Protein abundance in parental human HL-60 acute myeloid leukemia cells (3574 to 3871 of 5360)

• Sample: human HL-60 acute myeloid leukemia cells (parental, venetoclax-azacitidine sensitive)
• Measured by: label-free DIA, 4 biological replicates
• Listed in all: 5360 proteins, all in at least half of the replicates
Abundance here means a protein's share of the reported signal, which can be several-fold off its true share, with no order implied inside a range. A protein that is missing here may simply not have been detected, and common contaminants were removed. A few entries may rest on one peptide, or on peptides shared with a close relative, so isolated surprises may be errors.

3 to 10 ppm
Gene	Accession	Protein name
AAMDC	Q9H7C9	Mth938 domain-containing protein
ABHD12	Q8N2K0	Lysophosphatidylserine lipase ABHD12
ABI2	Q9NYB9	Abl interactor 2
ABITRAM	Q9NX38	Protein Abitram
ACSM3	Q53FZ2	Acyl-coenzyme A synthetase ACSM3, mitochondrial
ADD2	P35612	Beta-adducin
AGTRAP	Q6RW13	Type-1 angiotensin II receptor-associated protein
AK3	Q9UIJ7	GTP:AMP phosphotransferase AK3, mitochondrial
ALG2	Q9H553	Alpha-1,3/1,6-mannosyltransferase ALG2
ALS2	Q96Q42	Alsin
AMD1	P17707	S-adenosylmethionine decarboxylase proenzyme
ANKRD22	Q5VYY1	Ankyrin repeat domain-containing protein 22
ANKRD39	Q53RE8	Ankyrin repeat domain-containing protein 39
AP1B1	Q10567	AP-1 complex subunit beta-1
AP2S1	P53680	AP-2 complex subunit sigma
ARAP1	Q96P48	Arf-GAP with Rho-GAP domain, ANK repeat and PH domain-containing protein 1
ASF1A	Q9Y294	Histone chaperone ASF1A
ASMTL	O95671	Probable bifunctional dTTP/UTP pyrophosphatase/methyltransferase protein
ATG7	O95352	Ubiquitin-like modifier-activating enzyme ATG7
ATP11A	P98196	Phospholipid-transporting ATPase IH
ATRN	O75882	Attractin
B4GALT1	P15291	Beta-1,4-galactosyltransferase 1
B4GALT7	Q9UBV7	Beta-1,4-galactosyltransferase 7
BCL11A	Q9H165	BCL11 transcription factor A
BET1	O15155	BET1 homolog
BLVRB	P30043	Flavin reductase (NADPH)
BRAP	Q7Z569	BRCA1-associated protein
C19orf25	Q9UFG5	UPF0449 protein C19orf25
CANT1	Q8WVQ1	Soluble calcium-activated nucleotidase 1
CBLB	Q13191	E3 ubiquitin-protein ligase CBL-B
CBX2	Q14781	Chromobox protein homolog 2
CC2D1B	Q5T0F9	Coiled-coil and C2 domain-containing protein 1B
CCNDBP1	O95273	Cyclin-D1-binding protein 1
CD320	Q9NPF0	CD320 antigen
CDKN2C	P42773	Cyclin-dependent kinase 4 inhibitor C
CENPH	Q9H3R5	Centromere protein H
CEP131	Q9UPN4	Centrosomal protein of 131 kDa
CEP85	Q6P2H3	Centrosomal protein of 85 kDa
CHKB	Q9Y259	Choline/ethanolamine kinase
CHM	P24386	Rab proteins geranylgeranyltransferase component A 1
CHMP2B	Q9UQN3	Charged multivesicular body protein 2b
CHP1	Q99653	Calcineurin B homologous protein 1
CIR1	Q86X95	Corepressor interacting with RBPJ 1
CIT	O14578	Citron Rho-interacting kinase
CLN6	Q9NWW5	Ceroid-lipofuscinosis neuronal protein 6
CNOT4	O95628	CCR4-NOT transcription complex subunit 4
COMMD5	Q9GZQ3	COMM domain-containing protein 5
COPRS	Q9NQ92	Coordinator of PRMT5 and differentiation stimulator
COQ3	Q9NZJ6	Ubiquinone biosynthesis O-methyltransferase, mitochondrial
COQ8A	Q8NI60	Atypical kinase COQ8A, mitochondrial
COQ9	O75208	Ubiquinone biosynthesis protein COQ9, mitochondrial
COX15	Q7KZN9	Heme A synthase COX15
COX7A2L	O14548	Cytochrome c oxidase subunit 7A2-like, mitochondrial
CSNK1E	P49674	Casein kinase I isoform epsilon
CTSS	P25774	Cathepsin S
CYB561D2	O14569	Transmembrane reductase CYB561D2
CYB5R1	Q9UHQ9	NADH-cytochrome b5 reductase 1
CYP51A1	Q16850	Lanosterol 14-alpha demethylase
DHX40	Q8IX18	Probable ATP-dependent RNA helicase DHX40
DIPK2A	Q8NDZ4	Divergent protein kinase domain 2A
DIS3L2	Q8IYB7	DIS3-like exonuclease 2
DLG1	Q12959	Disks large homolog 1
DNAJC19	Q96DA6	Mitochondrial import inner membrane translocase subunit TIM14
DPAGT1	Q9H3H5	UDP-N-acetylglucosamine--dolichyl-phosphate N-acetylglucosaminephosphotransferase
DROSHA	Q9NRR4	Ribonuclease 3
DUSP11	O75319	RNA/RNP complex-1-interacting phosphatase
EED	O75530	Polycomb protein EED
EEFSEC	P57772	Selenocysteine-specific elongation factor
EHMT1	Q9H9B1	Histone-lysine N-methyltransferase EHMT1
ELMO2	Q96JJ3	Engulfment and cell motility protein 2
ELOF1	P60002	Transcription elongation factor 1 homolog
EMSY	Q7Z589	BRCA2-interacting transcriptional repressor EMSY
ENGASE	Q8NFI3	Cytosolic endo-beta-N-acetylglucosaminidase
ENPP4	Q9Y6X5	Bis(5'-adenosyl)-triphosphatase ENPP4
ERBIN	Q96RT1	Erbin
EVI2B	P34910	Protein EVI2B
EXOC6	Q8TAG9	Exocyst complex component 6
FAM241A	Q8N8J7	Uncharacterized protein FAM241A
FBXO45	P0C2W1	F-box/SPRY domain-containing protein 1
FBXO7	Q9Y3I1	F-box only protein 7
FHL3	Q13643	Four and a half LIM domains protein 3
FKBP8	Q14318	Peptidyl-prolyl cis-trans isomerase FKBP8
G3BP2	Q9UN86	Ras GTPase-activating protein-binding protein 2
GATAD2A	Q86YP4	Transcriptional repressor p66-alpha
GIGYF2	Q6Y7W6	GRB10-interacting GYF protein 2
GMEB2	Q9UKD1	Glucocorticoid modulatory element-binding protein 2
GNA13	Q14344	Guanine nucleotide-binding protein subunit alpha-13
GNPAT	O15228	Dihydroxyacetone phosphate acyltransferase
GOLGA5	Q8TBA6	Golgin subfamily A member 5
GOLGA7	Q7Z5G4	Golgin subfamily A member 7
GOLM1	Q8NBJ4	Golgi membrane protein 1
GOLPH3L	Q9H4A5	Golgi phosphoprotein 3-like
GPATCH11	Q8N954	G patch domain-containing protein 11
GPR89A/GPR89B	B7ZAQ6	Golgi pH regulator A
GSKIP	Q9P0R6	GSK3B-interacting protein
GTPBP6	O43824	Putative GTP-binding protein 6
H1-1	Q02539	Histone H1.1
H3C15	Q71DI3	Histone H3.2
HEATR6	Q6AI08	HEAT repeat-containing protein 6
HERC4	Q5GLZ8	Probable E3 ubiquitin-protein ligase HERC4
HGF	P14210	Hepatocyte growth factor
HINT3	Q9NQE9	Adenosine 5'-monophosphoramidase HINT3
HRH4	Q9H3N8	Histamine H4 receptor
HS1BP3	Q53T59	HCLS1-binding protein 3
IER3IP1	Q9Y5U9	Immediate early response 3-interacting protein 1
IFNGR1	P15260	Interferon gamma receptor 1
IFT122	Q9HBG6	Intraflagellar transport protein 122 homolog
IL16	Q14005	Pro-interleukin-16
IL18	Q14116	Interleukin-18
INO80	Q9ULG1	Chromatin-remodeling ATPase INO80
INO80B	Q9C086	INO80 complex subunit B
INTS11	Q5TA45	Integrator complex subunit 11
IRF2BPL	Q9H1B7	Probable E3 ubiquitin-protein ligase IRF2BPL
ITGB1	P05556	Integrin beta-1
IVNS1ABP	Q9Y6Y0	Influenza virus NS1A-binding protein
JUND	P17535	Transcription factor JunD
KAT2A	Q92830	Histone acetyltransferase KAT2A
KHNYN	O15037	Protein KHNYN
KMT2D	O14686	Histone-lysine N-methyltransferase 2D
LAIR1	Q6GTX8	Leukocyte-associated immunoglobulin-like receptor 1
LCMT1	Q9UIC8	Leucine carboxyl methyltransferase 1
LGALS3BP	Q08380	Galectin-3-binding protein
LIN9	Q5TKA1	Protein lin-9 homolog
LRIF1	Q5T3J3	Ligand-dependent nuclear receptor-interacting factor 1
LRP10	Q7Z4F1	Low-density lipoprotein receptor-related protein 10
LYPLAL1	Q5VWZ2	Lysophospholipase-like protein 1
LYRM2	Q9NU23	LYR motif-containing protein 2
MARF1	Q9Y4F3	Meiosis regulator and mRNA stability factor 1
MAZ	P56270	Myc-associated zinc finger protein
MBNL1	Q9NR56	Muscleblind-like protein 1
MCEE	Q96PE7	Methylmalonyl-CoA epimerase, mitochondrial
MCFD2	Q8NI22	Multiple coagulation factor deficiency protein 2
MED1	Q15648	Mediator of RNA polymerase II transcription subunit 1
MED10	Q9BTT4	Mediator of RNA polymerase II transcription subunit 10
MED18	Q9BUE0	Mediator of RNA polymerase II transcription subunit 18
MED19	A0JLT2	Mediator of RNA polymerase II transcription subunit 19
MED22	Q15528	Mediator of RNA polymerase II transcription subunit 22
MED23	Q9ULK4	Mediator of RNA polymerase II transcription subunit 23
MED25	Q71SY5	Mediator of RNA polymerase II transcription subunit 25
MED4	Q9NPJ6	Mediator of RNA polymerase II transcription subunit 4
MIER1	Q8N108	Mesoderm induction early response protein 1
MKLN1	Q9UL63	Muskelin
MMRN2	Q9H8L6	Multimerin-2
MMS22L	Q6ZRQ5	Protein MMS22-like
MOCS2	O96033	Molybdopterin synthase sulfur carrier subunit
MON1B	Q7L1V2	Vacuolar fusion protein MON1 homolog B
MPHOSPH8	Q99549	M-phase phosphoprotein 8
MPLKIP	Q8TAP9	M-phase-specific PLK1-interacting protein
MPST	P25325	3-mercaptopyruvate sulfurtransferase
MRPL35	Q9NZE8	Large ribosomal subunit protein bL35m
MSH3	P20585	DNA mismatch repair protein Msh3
MSL1	Q68DK7	Male-specific lethal 1 homolog
MT-ND3	P03897	NADH-ubiquinone oxidoreductase chain 3
MT-ND4	P03905	NADH-ubiquinone oxidoreductase chain 4
MT1X	P80297	Metallothionein-1X
MTM1	Q13496	Myotubularin
MTMR14	Q8NCE2	Phosphatidylinositol-3,5-bisphosphate 3-phosphatase MTMR14
MVB12A	Q96EY5	Multivesicular body subunit 12A
MYL4	P12829	Myosin light chain 4
NAA40	Q86UY6	N-alpha-acetyltransferase 40
NAGK	Q9UJ70	N-acetyl-D-glucosamine kinase
NANP	Q8TBE9	N-acylneuraminate-9-phosphatase
NAT14	Q8WUY8	Probable N-acetyltransferase 14
NBEAL2	Q6ZNJ1	Neurobeachin-like protein 2
NDUFA10	O95299	NADH dehydrogenase [ubiquinone] 1 alpha subcomplex subunit 10, mitochondrial
NEU1	Q99519	Sialidase-1
NFATC3	Q12968	Nuclear factor of activated T-cells, cytoplasmic 3
NFKBIE	O00221	NF-kappa-B inhibitor epsilon
NFYA	P23511	Nuclear transcription factor Y subunit alpha
NKAP	Q8N5F7	NF-kappa-B-activating protein
NME6	O75414	Nucleoside diphosphate kinase 6
NOLC1	Q14978	Nucleolar and coiled-body phosphoprotein 1
NOTCH2	Q04721	Neurogenic locus notch homolog protein 2
NPC2	P61916	NPC intracellular cholesterol transporter 2
NSMCE1	Q8WV22	Non-structural maintenance of chromosomes element 1 homolog
NSMCE2	Q96MF7	E3 SUMO-protein ligase NSE2
NT5C2	P49902	Cytosolic purine 5'-nucleotidase
NUP188	Q5SRE5	Nucleoporin NUP188
OSBPL2	Q9H1P3	Oxysterol-binding protein-related protein 2
P4HA1	P13674	Prolyl 4-hydroxylase subunit alpha-1
PATL1	Q86TB9	Protein PAT1 homolog 1
PAXBP1	Q9Y5B6	PAX3- and PAX7-binding protein 1
PCNT	O95613	Pericentrin
PDK3	Q15120	[Pyruvate dehydrogenase (acetyl-transferring)] kinase isozyme 3, mitochondrial
PFKP	Q01813	ATP-dependent 6-phosphofructokinase, platelet type
PGM2L1	Q6PCE3	Glucose 1,6-bisphosphate synthase
PHC2	Q8IXK0	Polyhomeotic-like protein 2
PIGS	Q96S52	GPI-anchor transamidase component PIGS
PIP4P1	Q86T03	Type 1 phosphatidylinositol 4,5-bisphosphate 4-phosphatase
PITHD1	Q9GZP4	PITH domain-containing protein 1
PITPNA	Q00169	Phosphatidylinositol transfer protein alpha isoform
PLOD2	O00469	Procollagen-lysine,2-oxoglutarate 5-dioxygenase 2
PLXNA1	Q9UIW2	Plexin-A1
POLR3E	Q9NVU0	DNA-directed RNA polymerase III subunit RPC5
PPIL2	Q13356	RING-type E3 ubiquitin-protein ligase PPIL2
PPP2R5A	Q15172	Serine/threonine-protein phosphatase 2A 56 kDa regulatory subunit alpha isoform
PPP4R2	Q9NY27	Serine/threonine-protein phosphatase 4 regulatory subunit 2
PREPL	Q4J6C6	Prolyl endopeptidase-like
PRKAR1B	P31321	cAMP-dependent protein kinase type I-beta regulatory subunit
PRPS1	P60891	Ribose-phosphate pyrophosphokinase 1
PRPSAP1	Q14558	Phosphoribosyl pyrophosphate synthase-associated protein 1
PSME4	Q14997	Proteasome activator complex subunit 4
PTGES3	Q15185	Prostaglandin E synthase 3
PTMS	P20962	Parathymosin
RABGAP1L	Q5R372	Rab GTPase-activating protein 1-like
RABGEF1	Q9UJ41	Rab5 GDP/GTP exchange factor
RANBP9	Q96S59	Ran-binding protein 9
RASD1	Q9Y272	Dexamethasone-induced Ras-related protein 1
RBM10	P98175	RNA-binding protein 10
RBM15B	Q8NDT2	Putative RNA-binding protein 15B
RDH13	Q8NBN7	Retinol dehydrogenase 13
REPIN1	Q9BWE0	DNA-binding protein REPIN1
RETSAT	Q6NUM9	All-trans-retinol 13,14-reductase
RFX5	P48382	DNA-binding protein RFX5
RHOT1	Q8IXI2	Mitochondrial Rho GTPase 1
RIPK1	Q13546	Receptor-interacting serine/threonine-protein kinase 1
RNF114	Q9Y508	E3 ubiquitin-protein ligase RNF114
RP9	Q8TA86	Retinitis pigmentosa 9 protein
RPL28	P46779	Large ribosomal subunit protein eL28
RPP14	O95059	Ribonuclease P protein subunit p14
RPP40	O75818	Ribonuclease P protein subunit p40
RSRC2	Q7L4I2	Arginine/serine-rich coiled-coil protein 2
RUSF1	Q96GQ5	RUS family member 1
RYBP	Q8N488	RING1 and YY1-binding protein
SARS2	Q9NP81	Serine--tRNA ligase, mitochondrial
SART3	Q15020	Spliceosome associated factor 3, U4/U6 recycling protein
SASS6	Q6UVJ0	Spindle assembly abnormal protein 6 homolog
SCAMP1	O15126	Secretory carrier-associated membrane protein 1
SCAMP4	Q969E2	Secretory carrier-associated membrane protein 4
SDHA	P31040	Succinate dehydrogenase [ubiquinone] flavoprotein subunit, mitochondrial
SH3GLB2	Q9NR46	Endophilin-B2
SIRT1	Q96EB6	NAD-dependent protein deacetylase sirtuin-1
SKA1	Q96BD8	SKA complex subunit 1
SKA2	Q8WVK7	Spindle and kinetochore-associated protein 2
SLC30A1	Q9Y6M5	Proton-coupled zinc antiporter SLC30A1
SLC38A1	Q9H2H9	Sodium-coupled neutral amino acid symporter 1
SMCHD1	A6NHR9	Structural maintenance of chromosomes flexible hinge domain-containing protein 1
SNAP23	O00161	Synaptosomal-associated protein 23
SNTB1	Q13884	Beta-1-syntrophin
SNX2	O60749	Sorting nexin-2
SPTLC2	O15270	Serine palmitoyltransferase 2
SRBD1	Q8N5C6	S1 RNA-binding domain-containing protein 1
STAT2	P52630	Signal transducer and activator of transcription 2
STAT3	P40763	Signal transducer and activator of transcription 3
STIM1	Q13586	Stromal interaction molecule 1
STRN	O43815	Striatin
STX3	Q13277	Syntaxin-3
SYNE2	Q8WXH0	Nesprin-2
TADA2B	Q86TJ2	Transcriptional adapter 2-beta
TADA3	O75528	Transcriptional adapter 3
TAF12	Q16514	Transcription initiation factor TFIID subunit 12
TAF1C	Q15572	TATA box-binding protein-associated factor RNA polymerase I subunit C
TAF6L	Q9Y6J9	TAF6-like RNA polymerase II p300/CBP-associated factor-associated factor 65 kDa subunit 6L
TAF7	Q15545	Transcription initiation factor TFIID subunit 7
TAMM41	Q96BW9	Phosphatidate cytidylyltransferase, mitochondrial
TIMP1	P01033	Metalloproteinase inhibitor 1
TIPIN	Q9BVW5	TIMELESS-interacting protein
TM9SF1	O15321	Transmembrane 9 superfamily member 1
TMED5	Q9Y3A6	Transmembrane emp24 domain-containing protein 5
TMEM106B	Q9NUM4	Transmembrane protein 106B
TMEM126A	Q9H061	Transmembrane protein 126A
TMEM161A	Q9NX61	Transmembrane protein 161A
TMEM230	Q96A57	Transmembrane protein 230
TMPPE	Q6ZT21	Transmembrane protein with metallophosphoesterase domain
TNFRSF8	P28908	Tumor necrosis factor receptor superfamily member 8
TOP3B	O95985	DNA topoisomerase 3-beta-1
TPD52	P55327	Tumor protein D52
TRA2A	Q13595	Transformer-2 protein homolog alpha
TRIM11	Q96F44	E3 ubiquitin-protein ligase TRIM11
TRPT1	Q86TN4	tRNA 2'-phosphotransferase 1
TUBGCP6	Q96RT7	Gamma-tubulin complex component 6
TXNL4A	P83876	Thioredoxin-like protein 4A
TXNRD2	Q9NNW7	Thioredoxin reductase 2, mitochondrial
TYMS	P04818	Thymidylate synthase
UBA1	P22314	Ubiquitin-like modifier-activating enzyme 1
UBAC1	Q9BSL1	Ubiquitin-associated domain-containing protein 1
UBAP2L	Q14157	Ubiquitin-associated protein 2-like
UBASH3B	Q8TF42	Ubiquitin-associated and SH3 domain-containing protein B
UBE2D3	P61077	Ubiquitin-conjugating enzyme E2 D3
UBE2H	P62256	Ubiquitin-conjugating enzyme E2 H
UBTF	P17480	Nucleolar transcription factor 1
UCHL5	Q9Y5K5	Ubiquitin carboxyl-terminal hydrolase isozyme L5
UGGT2	Q9NYU1	UDP-glucose:glycoprotein glucosyltransferase 2
UQCR11	O14957	Cytochrome b-c1 complex subunit 10
URGCP	Q8TCY9	Up-regulator of cell proliferation
UTP14A	Q9BVJ6	U3 small nucleolar RNA-associated protein 14 homolog A
VEZF1	Q14119	Vascular endothelial zinc finger 1
VLDLR	P98155	Very low-density lipoprotein receptor
VTI1B	Q9UEU0	Vesicle transport through interaction with t-SNAREs homolog 1B
WASHC3	Q9Y3C0	WASH complex subunit 3
WDR48	Q8TAF3	WD repeat-containing protein 48
WRAP73	Q9P2S5	WD repeat-containing protein WRAP73
YES1	P07947	Tyrosine-protein kinase Yes
ZDHHC5	Q9C0B5	Palmitoyltransferase ZDHHC5
ZDHHC6	Q9H6R6	Palmitoyltransferase ZDHHC6
ZNF143	P52747	Zinc finger protein 143
ZNF646	O15015	Zinc finger protein 646
ZNF740	Q8NDX6	Zinc finger protein 740